## Arabidopsis thaliana AT5g59210/mnc17_100 (MNC17.12) [F4KHT9]

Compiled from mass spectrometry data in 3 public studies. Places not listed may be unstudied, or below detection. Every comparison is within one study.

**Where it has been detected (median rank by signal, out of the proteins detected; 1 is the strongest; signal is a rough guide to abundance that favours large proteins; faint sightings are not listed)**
whole plant  no. 3100 of 10000 (1 study)
seedling  no. 4400 of 6800 (1 study)

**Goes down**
seeds of Arabidopsis thaliana accession Col-0; imbibed (48 h) vs after-ripened seeds, monosomal fraction: 4.1× (n=3)